## PC O-32:2

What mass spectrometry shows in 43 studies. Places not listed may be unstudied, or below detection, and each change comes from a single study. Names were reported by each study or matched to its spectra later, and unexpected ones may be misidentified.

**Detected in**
blood plasma (Homo sapiens)	5 studies
blood serum (Homo sapiens)	4 studies
blood plasma (Mus musculus)	4 studies
liver (Mus musculus)	3 studies
blood serum (Rattus norvegicus)	3 studies
skeletal muscle (Mus musculus)	2 studies
blood serum (Mus musculus)	2 studies
blood serum (Bos taurus)	1 study
blood plasma (Canis lupus familiaris)	1 study
urine (Homo sapiens)	1 study
melanoma xenograft tumor (Homo sapiens with Mus musculus)	1 study
induced pluripotent stem cells (Homo sapiens)	1 study
pluripotent stem cells (Homo sapiens)	1 study
definitive endoderm (Homo sapiens)	1 study
anterior foregut endoderm (Homo sapiens)	1 study
lung progenitor cells (Homo sapiens)	1 study
HCT116 cells (Homo sapiens)	1 study
brain organoids (Homo sapiens)	1 study
feces (Homo sapiens)	1 study
MIA PaCa-2 cells (Homo sapiens)	1 study
RCC4 cells (Homo sapiens)	1 study
HT-1080 cells (Homo sapiens)	1 study
juvenile whole animal (Metacarcinus magister)	1 study
C2C12 cells (Mus musculus)	1 study
adrenal gland (Mus musculus)	1 study
ear skin (Mus musculus)	1 study
kidney (Mus musculus)	1 study
testis (Mus musculus)	1 study
heart (Mus musculus)	1 study
retina (Mus musculus)	1 study
brain (Mus musculus)	1 study
spinal cord (Mus musculus)	1 study
lung (Mus musculus)	1 study
heart ventricle (Mus musculus)	1 study
mPDAC1 cells (Mus musculus)	1 study
pancreatic cancer cells (Mus musculus)	1 study
blood serum (Oncorhynchus mykiss)	1 study
blood plasma (Rattus norvegicus)	1 study
lung (Rattus norvegicus)	1 study

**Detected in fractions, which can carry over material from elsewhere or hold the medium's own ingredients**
endometrial mesenchymal stem cells, culture medium (Homo sapiens)	1 study
skeletal muscle, mitochondria (Homo sapiens)	1 study
skeletal muscle, mitochondria (Mus musculus)	1 study
kidney cortex, mitochondria (Rattus norvegicus)	1 study

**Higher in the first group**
plasma of mice bearing A375 human melanoma xenografts | long-chain triglyceride ketogenic diet vs control diet | 2.2x (n=11)
plasma of mice bearing A375 human melanoma xenografts | LCT-MCT ketogenic diet vs control diet | 2.2x (n=10)
plasma of mice bearing WM3000 human melanoma xenografts | long-chain triglyceride ketogenic diet vs control diet | 2.3x (n=12)
plasma of mice bearing WM3000 human melanoma xenografts | LCT-MCT ketogenic diet vs control diet | 2.2x (n=12); this study has 4 more such comparisons
plasma of female mice with experimental autoimmune encephalomyelitis | lauric acid-rich diet vs normal chow, both with vehicle | 2.4x (n=9)
blood plasma of 26-week-old female mice | alkylglycerol diet vs standard chow, in dilated cardiomyopathy | 3x (n=7)
blood plasma of 26-week-old female mice | alkylglycerol diet vs standard chow, in non-transgenic mice | 2.4x (n=11)
blood plasma of 26-week-old male mice | alkylglycerol diet vs standard chow, in dilated cardiomyopathy | 2x (n=8)
brain of Plp1-iCKO-Myrf mice | Cre-positive (Myrf loss) vs Cre-negative, 12 weeks after tamoxifen | 2.7x (n=5)
ventricles of 26-week-old female mice | alkylglycerol diet vs standard chow, in dilated cardiomyopathy | 7.9x (n=7)
ventricles of 26-week-old female mice | alkylglycerol diet vs standard chow, in non-transgenic mice | 14x (n=11)
ventricles of 26-week-old male mice | alkylglycerol diet vs standard chow, in dilated cardiomyopathy | 6.5x (n=8)
ventricles of 26-week-old male mice | alkylglycerol diet vs standard chow, in non-transgenic mice | 9.5x (n=7)
KrasG12D; Trp53-null mouse pancreatic ductal adenocarcinoma cells (mPDAC1) cultured in RPMI-1640 | lipid-depleted vs lipid-replete serum, in RPMI | 1.8x (n=3)
spinal cord of Plp1-iCKO-Myrf mice | Cre-positive (Myrf loss) vs Cre-negative, 12 weeks after tamoxifen | 2.5x (n=5)

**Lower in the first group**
blood plasma of fasted adult Beagle dogs in the tetracosactide study | tetracosactide (25 weeks) vs before treatment | 2x (n=6)
human iPSC-derived brain organoids | PTEN, TP53, CDKN2A and CDKN2B knockout vs wild type, both 1 month old | 2.3x (n=5)
ventricles of approximately 20-week-old female FVB/N mice | caPI3K transgene (homozygous) vs non-transgenic, females | 1.5x (n=12)